LOC100786744 – Fibronectin type III-like domain-containing protein, Glycine max

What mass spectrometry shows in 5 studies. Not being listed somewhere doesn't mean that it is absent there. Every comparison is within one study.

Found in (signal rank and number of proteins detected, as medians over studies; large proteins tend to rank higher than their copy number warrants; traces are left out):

  root [rank 660 of 5500 (1 study)]
  radicle [rank 1100 of 3100 (1 study)]
  alternative protein food [rank 1800 of 4300 (1 study)]
  leaf [rank 2300 of 7200 (1 study)]
  seed [rank 1700 of 3500 (1 study)]